# Transmembrane protein 209 (TMEM209) in Chlorocebus sabaeus

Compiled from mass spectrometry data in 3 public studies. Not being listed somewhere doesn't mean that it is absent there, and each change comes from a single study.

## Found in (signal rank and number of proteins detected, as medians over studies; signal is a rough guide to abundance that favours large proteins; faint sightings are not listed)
  Vero E6 cells — no. 2500 of 6100 (1 study)
  Vero E6 cells (Chlorocebus sabaeus with Severe acute respiratory syndrome coronavirus 2) — no. 2800 of 5300 (2 studies, 2500 to 3100)
  COS-7 cells — no. 5200 of 7900 (1 study)